Vibrio cholerae rplA (Large ribosomal subunit protein uL1) [Q9KV33]

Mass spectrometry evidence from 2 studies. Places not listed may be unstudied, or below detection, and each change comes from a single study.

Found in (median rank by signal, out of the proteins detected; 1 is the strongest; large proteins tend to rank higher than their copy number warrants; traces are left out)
- cultured cells | #34 of 2200 (1 study)

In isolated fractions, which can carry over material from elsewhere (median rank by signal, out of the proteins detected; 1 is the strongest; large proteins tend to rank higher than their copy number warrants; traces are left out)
- cultured cells, membranes | #150 of 1700 (1 study)

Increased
- Vibrio cholerae cells; luxO and hapR double knockout vs luxO knockout: 1.7x (n=4)

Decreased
- Vibrio cholerae cells; rpoN knockout vs wild type: 1.7x (n=4)
- Vibrio cholerae cells; luxO knockout vs wild type: 1.7x (n=4)